Neurospora crassa HTH CENPB-type domain-containing protein (NCU06592)

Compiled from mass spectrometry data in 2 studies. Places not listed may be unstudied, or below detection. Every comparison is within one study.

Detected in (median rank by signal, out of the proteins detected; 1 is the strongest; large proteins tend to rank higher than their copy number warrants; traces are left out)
- cultured cells  #1900 of 2800 (1 study)
- mycelium  #2200 of 3600 (1 study)
- conidia  #2400 of 3600 (1 study)